## UPF0390 protein C24B10.18 (SPCC24B10.18), Schizosaccharomyces pombe

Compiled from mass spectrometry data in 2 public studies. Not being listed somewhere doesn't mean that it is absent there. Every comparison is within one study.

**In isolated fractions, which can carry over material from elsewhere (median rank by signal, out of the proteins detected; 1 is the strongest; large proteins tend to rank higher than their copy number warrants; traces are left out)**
- cultured cells, culture medium	rank 530 of 2800 (1 study)

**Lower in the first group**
- Schizosaccharomyces pombe whole-cell lysates | phosphate-free medium for 4 h vs before starvation | 5.1×
- Schizosaccharomyces pombe whole-cell lysates | phosphate-free medium for 8 h vs before starvation | 7.1×
- Schizosaccharomyces pombe whole-cell lysates | phosphate-free medium for 12 h vs before starvation | 5.9×
- Schizosaccharomyces pombe whole-cell lysates | phosphate-free medium for 24 h vs before starvation | 5.6×
- culture medium of Schizosaccharomyces pombe cells grown in defined synthetic medium for 12 h | phosphate starvation for 12 h vs phosphate-replete medium | 3.2× (n=3)